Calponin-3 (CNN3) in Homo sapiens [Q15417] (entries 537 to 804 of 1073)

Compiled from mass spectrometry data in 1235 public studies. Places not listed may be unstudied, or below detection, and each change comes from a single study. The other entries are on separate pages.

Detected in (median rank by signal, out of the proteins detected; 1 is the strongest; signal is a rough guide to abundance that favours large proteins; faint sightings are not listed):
- U-87 MG cells [no. 1700 of 7900 (2 studies, 1600 to 1800)]
- HFF cells infected with parasites (Toxoplasma gondii with Homo sapiens) [no. 1200 of 4000 (1 study)]
- Hs 766T cells [no. 940 of 2400 (2 studies, 930 to 950)]
- giant cell tumor of bone cells [no. 1600 of 7000 (1 study)]
- SF188 cells [no. 1000 of 2800 (1 study)]
- saliva [no. 670 of 1200 (1 study)]
- tumor interstitial fluid [no. 920 of 2200 (1 study)]
- H4 cells [no. 1400 of 5100 (1 study)]
- cardiac organoids [no. 1400 of 5200 (2 studies)]
- HGEK-16 gingival keratinocytes [no. 1100 of 3100 (1 study)]
- mural thrombus [no. 820 of 1700 (1 study)]
- Hep3B2.1-7 cells [no. 1600 of 6600 (1 study)]
- thyroid [no. 870 of 1900 (2 studies)]
- H292 cells [no. 820 of 1700 (1 study)]
- cerebral cortex [no. 1500 of 5500 (4 studies, 1300 to 2400)]
- brain [no. 1300 of 4500 (4 studies, 680 to 2100)]
- HPAC cells [no. 990 of 2400 (1 study)]
- myocardium [no. 1600 of 6000 (1 study)]
- ECRF24 cells [no. 1200 of 3300 (1 study)]
- esophageal epithelium [no. 1000 of 2500 (1 study)]
- 1411H cells [no. 930 of 2100 (1 study)]
- medulla oblongata [no. 1100 of 2900 (1 study)]
- hepatocyte spheroids [no. 1200 of 3200 (3 studies, 800 to 1600)]
- BxPC-3 cells [no. 1000 of 2400 (1 study)]
- placenta barrier model [no. 1700 of 7000 (1 study)]
- foreskin fibroblasts [no. 1100 of 3000 (3 studies, 260 to 1400)]
- MCF10A cells [no. 1600 of 6000 (8 studies, middle half 1300 to 2300)]
- pancreatic cancer cell lines [no. 1300 of 3500 (1 study)]
- MKN45 cells [no. 1000 of 2400 (1 study)]
- nasal mucosa [no. 1300 of 4000 (1 study)]
- SUIT-2 cells [no. 1000 of 2300 (2 studies, 950 to 1100)]
- SUIT-2.028 cells [no. 900 of 1700 (1 study)]
- breast cell lines [no. 1000 of 2300 (1 study)]
- colorectal cancer organoids [no. 1700 of 6300 (2 studies, 600 to 2800)]
- HGEK-16 gingival keratinocytes (Homo sapiens with Aggregatibacter aphrophilus) [no. 1200 of 3300 (1 study)]
- bronchoalveolar lavage fluid [no. 930 of 1800 (1 study)]
- colorectal adenoma [no. 1600 of 5200 (2 studies, 1300 to 1900)]
- A549 cells (Homo sapiens with Influenza B virus) [no. 1600 of 5300 (1 study)]
- VL-17A cells [no. 1700 of 6100 (1 study)]
- breast [no. 1100 of 2600 (5 studies, 540 to 1400)]
- LM3 cells [no. 1600 of 5300 (1 study)]
- A549-ACE2 cells [no. 1700 of 5700 (3 studies, 740 to 1800)]
- chorionic villi [no. 860 of 1500 (1 study)]
- amygdala [no. 920 of 1700 (1 study)]
- metastatic tumor [no. 1000 of 2100 (1 study)]
- pancreatic islets [no. 1500 of 4700 (3 studies, 1200 to 2200)]
- A549-hACE2 cells [no. 1800 of 6700 (1 study)]
- 451Lu cells [no. 1400 of 4000 (1 study)]
- OVSAHO cells [no. 1600 of 5000 (1 study)]
- synovial membrane [no. 1900 of 7000 (1 study)]
- pancreatic tumor epithelium [no. 1300 of 3200 (1 study)]
- A549-hACE2 cells (Homo sapiens with Severe acute respiratory syndrome coronavirus 2) [no. 1900 of 6700 (1 study)]
- left ventricle [no. 1600 of 5000 (5 studies, 1400 to 1800)]
- temporal cortex [no. 1600 of 4800 (2 studies)]
- craniopharyngioma [no. 1400 of 3600 (1 study)]
- H441 cells [no. 2000 of 7700 (2 studies, 1700 to 2400)]
- A549 cells (Homo sapiens with Simian adenovirus Y25 with Severe acute respiratory syndrome coronavirus 2) [no. 1900 of 6400 (1 study)]
- VCaP cells [no. 1800 of 6300 (2 studies, 1800 to 1900)]
- A549-ACE2 cells (Homo sapiens with Severe acute respiratory syndrome coronavirus 2) [no. 1800 of 5700 (3 studies, 710 to 1800)]
- temporal lobe [no. 1400 of 3800 (1 study)]
- prefrontal cortex [no. 950 of 1600 (3 studies, 760 to 3500)]
- liver [no. 1600 of 4700 (20 studies, middle half 1300 to 1800)]
- liver spheroids [no. 1400 of 3700 (2 studies, 870 to 2000)]
- LS180 cells [no. 2500 of 11000 (1 study)]
- Merkel cell carcinoma xenograft tumor (Homo sapiens with Mus musculus) [no. 2500 of 11000 (1 study)]
- A549-ACE2 cells (Homo sapiens with Severe acute respiratory syndrome-related coronavirus) [no. 1800 of 5700 (1 study)]
- SCC-25 cells [no. 1400 of 3300 (1 study)]
- pancreas [no. 1200 of 2600 (5 studies, 1000 to 1800)]
- cerebellum [no. 1500 of 3700 (5 studies, 850 to 2600)]
- T2 cells [no. 1700 of 4700 (1 study)]
- BT-474 cells [no. 1900 of 5800 (4 studies, 1200 to 2800)]
- germinal vesicle oocytes [no. 1900 of 6000 (1 study)]
- pleura [no. 1900 of 5500 (1 study)]
- brainstem [no. 1600 of 4000 (1 study)]
- olfactory bulb [no. 1400 of 3000 (2 studies, 770 to 2000)]
- HT-29 cells [no. 2400 of 9100 (3 studies, 560 to 3500)]
- CuFi-5 cells [no. 1500 of 3700 (1 study)]
- CFPAC-1 cells [no. 1200 of 2100 (1 study)]
- soleus muscle [no. 1700 of 4700 (2 studies, 1300 to 2200)]
- Ewing sarcoma xenograft tumors (Homo sapiens with Mus musculus) [no. 1900 of 5600 (1 study)]
- LOUCY cells [no. 1600 of 3600 (1 study)]
- MKN cells [no. 1200 of 2200 (1 study)]
- EA.hy926 cells [no. 2300 of 7900 (2 studies, 1800 to 2900)]
- Ewing sarcoma cells [no. 2200 of 7300 (1 study)]
- leukemic stem/progenitor cells [no. 2300 of 7800 (1 study)]
- intrahepatic cholangiocarcinoma cell lines [no. 1400 of 2700 (1 study)]
- intestinal organoid monolayers (Homo sapiens with microbial community) [no. 2100 of 6300 (1 study)]
- parietal cortex [no. 1600 of 3700 (1 study)]
- duodenum [no. 1000 of 1500 (1 study)]
- right atrial appendage [no. 1700 of 3900 (1 study)]
- imBMEP-A cells [no. 1600 of 3500 (1 study)]
- hepatocytes [no. 1700 of 3500 (7 studies, 1400 to 2200)]
- heart left ventricle [no. 2100 of 5500 (3 studies, 1300 to 2100)]
- KBM-7 cells [no. 2400 of 7500 (1 study)]
- left atrial appendage [no. 1300 of 2200 (1 study)]
- HMy2.C1R cells [no. 2500 of 7700 (1 study)]
- trigeminal ganglion [no. 1400 of 2300 (1 study)]
- NCI-H23 cells [no. 2200 of 6100 (2 studies, 1600 to 2800)]
- amnion [no. 1300 of 2100 (1 study)]
- skin tumor [no. 2300 of 6500 (1 study)]
- KARPAS-45 cells [no. 1700 of 3400 (1 study)]
- SET-2 cells [no. 2200 of 5900 (1 study)]
- cardiac microtissue [no. 1700 of 3300 (1 study)]
- prostate [no. 1500 of 2500 (3 studies, 670 to 1900)]
- premotor cortex [no. 1800 of 3700 (1 study)]
- sputum [no. 1200 of 1800 (1 study)]
- PSN1 cells [no. 2800 of 8900 (1 study)]
- K029A cells [no. 2400 of 6600 (1 study)]
- heart [no. 1900 of 4200 (3 studies, 820 to 2200)]
- A549 cells (Homo sapiens with Human adenovirus C serotype 5) [no. 2200 of 5600 (1 study)]
- pancreatic cancer cells [no. 2100 of 5100 (2 studies, 1900 to 2300)]
- uterine fluid [no. 1500 of 2400 (1 study)]
- cultured cancer cells [no. 2700 of 8300 (1 study)]
- SW1710 cells [no. 1500 of 2500 (1 study)]
- urine [no. 1400 of 2300 (1 study)]
- THP-1 cells [no. 2400 of 6200 (6 studies, 1400 to 3700)]
- C3A cells [no. 1800 of 3400 (1 study)]
- SD-1 cells [no. 2300 of 5700 (1 study)]
- OV231 cells [no. 2600 of 7200 (1 study)]
- PeTa cells [no. 1900 of 3700 (1 study)]
- middle temporal gyrus [no. 1800 of 3200 (1 study)]
- OKF6/TERT1 cells [no. 2000 of 4100 (1 study)]
- skeletal muscle fibers [no. 1600 of 2400 (2 studies)]
- OE33 cells [no. 2200 of 4600 (2 studies, 1800 to 2600)]
- SKM-1 cells [no. 2500 of 6000 (1 study)]
- HepAD38 cells [no. 2100 of 4400 (1 study)]
- cortical plate [no. 1600 of 2600 (1 study)]
- UPMD2 cells [no. 1800 of 3200 (1 study)]
- urothelial tumoroids [no. 2000 of 3800 (1 study)]
- LS174T cells [no. 1900 of 3500 (1 study)]
- occipital cortex [no. 2100 of 3800 (1 study)]
- HEK293T cells (Homo sapiens with Severe acute respiratory syndrome coronavirus 2) [no. 2500 of 5200 (1 study)]
- MCF7 and T47D cells [no. 3000 of 7400 (1 study)]
- occipital artery [no. 2200 of 4200 (1 study)]
- skeletal muscle [no. 2000 of 3200 (3 studies, 1400 to 2500)]
- MEG-01 cells [no. 3000 of 7400 (1 study)]
- Burkitt lymphoma tumor [no. 2400 of 4900 (1 study)]
- pheochromocytoma cells [no. 2100 of 3600 (1 study)]
- sensorimotor cortex [no. 2000 of 3200 (1 study)]
- KM12 cells [no. 2600 of 5500 (2 studies, 2600 to 2700)]
- SUM159PT cells [no. 2700 of 5600 (5 studies, 1500 to 3900)]
- rectal cancer [no. 2300 of 4000 (1 study)]
- temporal artery [no. 2300 of 4200 (1 study)]
- mature monocyte-derived dendritic cells [no. 2200 of 3800 (1 study)]
- HSC-6 cells [no. 2100 of 3200 (1 study)]
- HEL cells [no. 2800 of 5500 (1 study)]
- MOLT-4 cells [no. 2900 of 6100 (1 study)]
- SW480 and SW620 cells [no. 2300 of 3700 (1 study)]
- 3D bone model [no. 2200 of 3300 (1 study)]
- interventricular septum [no. 2800 of 5400 (1 study)]
- iPSC-derived cardioids [no. 2600 of 4600 (1 study)]
- MIA PaCa-2 cells [no. 2800 of 5300 (2 studies, 1100 to 4400)]
- substantia nigra [no. 2700 of 5000 (2 studies, 2600 to 2900)]
- QH cells [no. 2300 of 3500 (1 study)]
- monocyte-derived mature dendritic cells (Homo sapiens with Human alphaherpesvirus 1) [no. 2600 of 3900 (1 study)]
- limbal epithelial stem cells [no. 2700 of 4100 (1 study)]
- WaGa cells (Homo sapiens with Merkel cell polyomavirus) [no. 2600 of 4000 (1 study)]
- patient-derived tumoroids [no. 3500 of 6600 (1 study)]
- iPSC-derived macrophages [no. 4200 of 9100 (1 study)]
- TT cells [no. 4000 of 8100 (1 study)]
- HEL92.1.7 cells [no. 3400 of 5800 (1 study)]
- MM6 cells [no. 3500 of 5900 (1 study)]
- LS1034 cells [no. 4100 of 7900 (1 study)]
- cervical squamous cell carcinoma cells [no. 4000 of 6300 (1 study)]
- mammary xenograft tumor (Homo sapiens with Mus musculus) [no. 4700 of 8100 (1 study)]

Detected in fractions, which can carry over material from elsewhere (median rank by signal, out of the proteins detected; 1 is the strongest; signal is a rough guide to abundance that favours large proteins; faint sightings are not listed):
- SH-SY5Y cells, cell surface [no. 43 of 2300 (1 study)]
- aorta, anion exchange early peak [no. 64 of 1200 (1 study)]
- myotubes, culture medium [no. 120 of 2500 (1 study)]
- IMR-90 cells, soluble fraction [no. 210 of 7100 (1 study)]
- fibroblasts, nucleus [no. 210 of 6600 (1 study)]
- RPE1 cells, DNA-protein cross-links [no. 120 of 2200 (1 study)]
- fibroblasts, nucleus (Homo sapiens with Murine respirovirus) [no. 220 of 6600 (1 study)]
- fibroblasts, cytosol [no. 230 of 6100 (1 study)]
- engineered vascular tissue, soluble extract [no. 280 of 8100 (1 study)]
- fibroblasts, cytosol (Homo sapiens with Murine respirovirus) [no. 250 of 5900 (1 study)]
- BEAS-2B cells, cytoplasm [no. 210 of 3800 (1 study)]
- U2OS cells, microtubule-enriched residue [no. 180 of 2800 (1 study)]
- podocytes, integrin adhesion complexes [no. 63 of 320 (1 study)]
- aorta, anion exchange late peak [no. 140 of 1200 (1 study)]
- aorta, whole extract [no. 140 of 1200 (1 study)]
- engineered vascular tissue, ECM-enriched extract (guanidine) [no. 370 of 7800 (1 study)]
- iPSC-derived astrocytes, culture medium [no. 250 of 3100 (1 study)]
- MDA-MB-231 cells, sheddome supernatant [no. 220 of 2100 (1 study)]
- iPSC-derived cardiac fibroblast matrix, decellularized extracellular matrix [no. 370 of 5700 (1 study)]
- aorta, heparin cation exchange peak [no. 240 of 1900 (1 study)]
- cancer-associated myofibroblasts, culture medium [no. 180 of 1000 (1 study)]
- fibroblasts, mitochondria-enriched membranes [no. 320 of 3100 (1 study)]
- prefrontal cortex, extracellular vesicles [no. 170 of 820 (1 study)]
- BEAS-2B cells, nucleus [no. 370 of 3600 (1 study)]
- umbilical vein endothelial cells, mitochondria (Homo sapiens with Acinetobacter baumannii) [no. 330 of 2600 (1 study)]
- caudate nucleus, extracellular vesicles [no. 190 of 840 (1 study)]
- LN-308 cells, culture medium [no. 220 of 1100 (1 study)]
- endothelial cell-pericyte junctions, cell-cell junctions [no. 170 of 630 (1 study)]
- MDA-MB-231 cells, cytosol [no. 450 of 4200 (1 study)]
- HEK293F cells, cytosol [no. 380 of 2900 (1 study)]
- hippocampus, extracellular vesicles [no. 210 of 870 (1 study)]
- foreskin fibroblasts, cytoplasm [no. 550 of 5900 (1 study)]
- rhabdomyosarcoma cells, membranes [no. 500 of 4500 (1 study)]
- ARPE-19 cells, early endosomes [no. 400 of 2600 (1 study)]
- BJ fibroblasts, protein aggregates [no. 300 of 1500 (1 study)]
- pancreatic stellate cells, culture medium [no. 360 of 2100 (1 study)]
- iPSC-derived motor neurons, synaptosomes [no. 460 of 3300 (1 study)]
- HEK293F cells, cytoplasm [no. 620 of 5700 (1 study)]
- WI-26 fibroblasts, culture medium [no. 380 of 2000 (1 study)]
- SiHa cells, cytoplasm [no. 400 of 2200 (1 study)]
- dental pulp stem cells, culture medium [no. 420 of 2300 (1 study)]
- HBEC34-KT cells, culture medium [no. 620 of 5000 (1 study)]
- U2OS cells, mitochondrial membranes [no. 520 of 3600 (1 study)]
- naive pluripotent stem cells, chromatin [no. 670 of 5600 (1 study)]
- fibroblasts, organelles (Homo sapiens with Murine respirovirus) [no. 740 of 6700 (1 study)]
- trophectoderm stem cells, cell surface [no. 290 of 1000 (1 study)]
- U2OS cells, mitochondria-enriched membranes [no. 570 of 3900 (1 study)]
- brain microvascular endothelial cells, culture medium [no. 390 of 1700 (1 study)]
- NCI-H358 cells in decellularized lung scaffold, extracellular matrix extract (Homo sapiens with Rattus norvegicus) [no. 520 of 3000 (1 study)]
- C-33 A cells, cytoplasm [no. 460 of 2300 (1 study)]
- cancer-associated fibroblasts, culture medium [no. 630 of 4100 (1 study)]
- induced pluripotent stem cells, culture medium [no. 400 of 1600 (1 study)]
- stem cells from human exfoliated deciduous teeth, culture medium [no. 460 of 2100 (1 study)]
- MRC-5 cells, membranes [no. 530 of 2800 (1 study)]
- Man-13 embryonic stem cells, culture medium [no. 500 of 2300 (1 study)]
- IMR-5 cells, plasma membrane [no. 690 of 4500 (1 study)]
- PC-3 cells, membranes [no. 700 of 4600 (1 study)]
- glioblastoma cells, culture medium [no. 510 of 2400 (1 study)]
- Jurkat cells, extracellular vesicles [no. 710 of 4600 (1 study)]
- HEK293 cells, culture medium [no. 540 of 2500 (1 study)]
- HCT116 cells, culture medium [no. 540 of 2500 (1 study)]
- mesenchymal stromal cells, extracellular vesicles [no. 510 of 2200 (1 study)]
- MDA-MB-231 cells, membranes [no. 750 of 4300 (1 study)]
- virions (Zaire ebolavirus with Homo sapiens) [no. 660 of 3300 (1 study)]
- HEK293F cells, nucleus [no. 820 of 5100 (1 study)]
- 16HBE14o- cells, microvesicles [no. 710 of 3800 (1 study)]
- fibroblasts, organelles [no. 940 of 6700 (1 study)]
- colorectal cancer organoids, culture medium [no. 730 of 3700 (1 study)]
- hippocampus, lysis buffer extract [no. 790 of 4300 (1 study)]
- bone marrow mesenchymal stromal cells, culture medium [no. 540 of 1900 (1 study)]
- HEK293 cells, cytosol [no. 740 of 3500 (1 study)]
- MDA-MB-231 cells, extracellular vesicles [no. 570 of 2000 (3 studies, 160 to 580)]
- BLaER1 cells, chromatin [no. 870 of 4800 (1 study)]
- spinal cord, synaptoneurosomes [no. 940 of 5500 (1 study)]
- Huh7 cells, cytoplasm [no. 970 of 5700 (1 study)]
- HEK293F cells, microsomes [no. 760 of 3500 (1 study)]
- SK-N-BE(2)-C cells, plasma membrane [no. 910 of 4900 (1 study)]
- HEK293 cells, soluble fraction [no. 850 of 4300 (1 study)]
- hippocampus, RIPA buffer extract [no. 850 of 4200 (1 study)]
- retina, lysis buffer extract [no. 910 of 4400 (1 study)]
- fetal cortex cerebroids, cellular CHAPS-soluble fraction [no. 720 of 2700 (1 study)]
- ASC52telo cells, extracellular vesicles [no. 840 of 3700 (1 study)]
- retina, RIPA buffer extract [no. 960 of 4600 (1 study)]
- SH-SY5Y cells, plasma membrane [no. 970 of 4600 (1 study)]
- fetal cortex cerebroids, soluble ECM fraction [no. 780 of 2800 (1 study)]
- MDA-MB-231 cells, culture medium [no. 800 of 3000 (1 study)]
- myoblasts, membranes [no. 810 of 3000 (1 study)]
- glioblastoma cells, mitochondria-associated membranes [no. 1300 of 7500 (1 study)]
- U2OS cells, nucleus [no. 850 of 3100 (1 study)]
- HUVEC, culture medium [no. 860 of 3100 (1 study)]
- NCCIT cells, membranes [no. 900 of 3400 (1 study)]
- NB-EBC1 cells, plasma membrane [no. 1100 of 5000 (1 study)]
- A549 cells, early endosomes (Homo sapiens with Influenza A virus) [no. 1400 of 7400 (1 study)]
- NLF cells, plasma membrane [no. 1100 of 4300 (1 study)]
- colorectal cancer cell lines, culture medium [no. 1000 of 4100 (1 study)]
- HEK293 cells, mitochondria [no. 1200 of 5600 (4 studies, 670 to 1600)]
- iPSC-derived astrocytes, extracellular vesicles [no. 1000 of 3600 (1 study)]
- white matter, extracellular vesicles [no. 990 of 3500 (1 study)]
- nasal epithelial cells, mucus [no. 1100 of 4000 (1 study)]
- MDA-MB-231 cells, nucleus [no. 1200 of 4600 (1 study)]
- NBL-S cells, plasma membrane [no. 1200 of 4800 (1 study)]
- 16HBE14o- cells, microvesicles (Homo sapiens with Mycobacteroides abscessus) [no. 1200 of 4500 (1 study)]
- retinal pigment epithelium, mitochondria-enriched fraction [no. 1100 of 4100 (1 study)]